**BT_3243 – DUF4987 domain-containing protein, Bacteroides thetaiotaomicron**

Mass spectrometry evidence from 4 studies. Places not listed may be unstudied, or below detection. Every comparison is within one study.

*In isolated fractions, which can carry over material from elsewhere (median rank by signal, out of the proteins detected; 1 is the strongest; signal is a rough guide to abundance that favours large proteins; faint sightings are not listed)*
* cultured cells, outer membrane vesicles; #200 of 760 (1 study)
* cultured cells, membranes; #520 of 3200 (1 study)

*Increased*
* Bacteroides thetaiotaomicron VPI-5482 cultures in minimal medium; egg-white protein vs yeast protein as sole carbon source: 1.7× (n=4)

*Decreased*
* outer membrane vesicles from cultures of Bacteroides thetaiotaomicron VPI-5482; glucose-6-phosphate dehydrogenase (BT1221) deletion vs wild type: 1.5× (n=5)
* whole cells of Bacteroides thetaiotaomicron VPI-5482; ppGpp0 in rokA deletion vs rokA deletion alone: 2.2× (n=5)